Peptidase S9 prolyl oligopeptidase catalytic domain-containing protein (LOC100784480), Glycine max [A0A0R0IVG1]

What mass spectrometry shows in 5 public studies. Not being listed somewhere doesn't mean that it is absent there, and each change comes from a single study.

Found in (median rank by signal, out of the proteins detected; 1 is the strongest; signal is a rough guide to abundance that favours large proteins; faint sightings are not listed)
root — #1200 of 5500 (1 study)
alternative protein food — #1400 of 4300 (1 study)
leaf — #1900 of 7200 (1 study)
radicle — #1300 of 3100 (1 study)
seed — #2000 of 3500 (1 study)